== Proximity labelling by Fig4-BirA compared with BirA alone in human 293T cells ==

FIG4 is a lipid phosphatase that forms a complex with the scaffold VAC14 and the kinase PIKfyve. The complex controls conversion between phosphatidylinositol-3-phosphate and phosphatidylinositol-3,5-bisphosphate on endosomes, which is needed for early endosomes to mature into late endosomes and lysosomes. Here 293T cells expressed Fig4 fused to the biotin ligase BirA, together with PIKfyve and Vac14, and were given biotin. Biotinylated proteins were captured on streptavidin and compared with captures from cells expressing BirA alone.

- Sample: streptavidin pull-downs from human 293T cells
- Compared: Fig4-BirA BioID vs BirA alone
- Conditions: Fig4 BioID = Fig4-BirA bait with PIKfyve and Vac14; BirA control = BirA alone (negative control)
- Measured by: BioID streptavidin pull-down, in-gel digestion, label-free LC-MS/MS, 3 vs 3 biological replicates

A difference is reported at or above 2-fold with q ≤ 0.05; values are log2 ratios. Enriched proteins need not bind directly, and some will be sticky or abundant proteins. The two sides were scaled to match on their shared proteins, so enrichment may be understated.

Of 983 proteins tested, 1 was enriched.

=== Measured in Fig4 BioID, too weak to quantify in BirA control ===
FIG4: 3/3 replicates.

The one protein that stands out is FIG4, the bait. It comes from the overexpressed fusion, which labels itself, so it does not count as a proximity partner. Co-expressed PIKfyve and VAC14 do not separate from the BirA-alone background here.